## PHF11 PHD finger protein 11 in Homo sapiens

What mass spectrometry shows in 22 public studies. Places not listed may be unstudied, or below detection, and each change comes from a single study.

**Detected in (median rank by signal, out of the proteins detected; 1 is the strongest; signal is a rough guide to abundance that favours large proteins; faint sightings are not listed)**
- OCI-Ly1 cells; #3600 of 7900 (1 study)
- naive T cells; #3600 of 5400 (1 study)
- SUM159PT cells; #4100 of 7200 (1 study)
- CD4+CCR6+ T cells; #3500 of 5000 (1 study)
- memory T cells; #3800 of 5500 (1 study)
- SEM cells; #5000 of 8100 (1 study)
- mobilized peripheral blood CD34+ cells; #5400 of 8300 (1 study)

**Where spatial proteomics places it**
- nucleus; NCI-H1568 cells, NCI-H2009 cells

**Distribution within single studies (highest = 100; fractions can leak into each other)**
- HCC1187 cells 100, MCF7 cells 31, HCC70 cells 29, HCC1954 cells 26, down to SK-BR-3 cells 15
- MDA-MB-468 cells 100, HCC1599 cells 44, MDA-MB-231 cells 43, HCC2157 cells 29, down to SUM185PE cells 20
- MHH-CALL-3 cells 100, COG-LL-394h cells 93, COG-LL-402h cells 93, SUP-B15 cells 79, down to BE-13 cells 21

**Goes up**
- human Calu-3 lung adenocarcinoma cells | ancestral SARS-CoV-2 (7 days) vs UV-inactivated ancestral virus | 1.3× (n=3)
- human Calu-3 lung adenocarcinoma cells | alpha variant SARS-CoV-2 (7 days) vs not infected | 1.5× (n=3)
- primary human CD4 T cells | 100 U interferon-beta vs vehicle at time point 6 | 1.8× (n=4)
- primary human CD4 T cells | 100 U interferon-beta vs vehicle at time point 7 | 3.6× (n=4)
- primary human CD4 T cells | 1000 U interferon-beta vs vehicle at time point 7 | 3.5× (n=4)
- human HFFF-TERT fibroblasts | MG132 (from 2 h after infection) vs no MG132, in vaccinia virus infection at 12 h | 2× (n=3)
- human IMR90 lung fibroblasts | 8 uM Bortezomib (4 h) vs untreated, proliferative cells | 1.8× (n=4)
- human NCI-H1944 lung adenocarcinoma cells | IFN-γ (24 h) vs no IFN-γ, both with PTP4A1 siRNA | 1.7× (n=3)
- PMA-differentiated human THP-1 macrophages | heat-inactivated MVA (12 h) vs mock-infected (12 h) | 2.7× (n=2)

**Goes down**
- primary B cells isolated from human peripheral blood and cultured | EBV infection (4 days) vs uninfected | 1.6× (n=3)
- primary B cells isolated from human peripheral blood and cultured | EBV infection (7 days) vs uninfected | 1.5× (n=3)
- primary B cells isolated from human peripheral blood and cultured | EBV infection (14 days) vs uninfected | 1.5× (n=3)
- primary B cells isolated from human peripheral blood and cultured | EBV infection (28 days) vs uninfected | 1.7× (n=3)
- human PaTu-8988T pancreatic cancer cells | 5 uM brequinar (24 h) vs DMSO | 1.8× (n=3)

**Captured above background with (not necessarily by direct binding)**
- engineered vascular tissues (fibrin-based 3D hydrogels) from primary human aortic smooth muscle cells, deglycosylated | guanidine-extracted ECM-enriched fraction vs tissue lysis buffer soluble fraction | quantified only in GuHCl ECM (n=7)
- anti-IgG, anti-CXXC1 and anti-SETD1 immunoprecipitations from human multiple myeloma cells | CXXC1 pull-down vs IgG control | quantified only in CXXC1 IP (n=4)
- streptavidin pull-downs of biotinylated proteins from human RKO cells expressing TurboID-TRIM52 vs streptavidin pull-downs of biotinylated proteins from human RKO cells expressing TurboID-EGFP | TurboID-TRIM52 pull-down vs TurboID-EGFP pull-down, both with epoxomicin | quantified only in TRIM52 epoxomicin (n=3)

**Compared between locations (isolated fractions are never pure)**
- Homo sapiens CD4+ T cells | nucleus vs cytosol, resting cells | 12× higher (n=3)

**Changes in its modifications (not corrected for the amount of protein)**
- S17 phosphorylation (Q9UIL8): human pancreatic islets from an organ donor | GLP-1 (100 nM) vs buffer with 10 mM glucose | 2.6× lower (n=4)